## Bordetella pertussis BP3434 – Exported protein

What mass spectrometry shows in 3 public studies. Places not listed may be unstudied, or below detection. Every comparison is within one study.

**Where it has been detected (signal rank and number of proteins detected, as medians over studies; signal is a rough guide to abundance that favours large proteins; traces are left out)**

cultured cells: #740 of 1500 (1 study)

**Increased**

TCA-precipitated culture supernatant of Bordetella pertussis Tohama I grown in Stainer-Scholte medium | JN1 rplN 5'-UTR mutant vs wild type | 2-fold (n=3)

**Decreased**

Bordetella pertussis Tohama I cells grown in Stainer-Scholte medium | 50 mM MgSO4 modulating conditions vs non-modulating conditions, in wild type | 3.6-fold (n=5)